# ENT3, Ent3p in Candida albicans

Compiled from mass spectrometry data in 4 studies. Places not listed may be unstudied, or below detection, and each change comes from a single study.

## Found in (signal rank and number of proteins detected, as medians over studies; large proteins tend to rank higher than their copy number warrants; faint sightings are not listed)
- cultured cells | rank 960 of 3600 (3 studies, 420 to 1100)
- bone marrow-derived macrophages (Mus musculus with Candida albicans) | rank 3700 of 9300 (1 study)

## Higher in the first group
- Lee medium vs YNB minimal medium — Candida albicans SC5314 cells — 2.5× (n=4)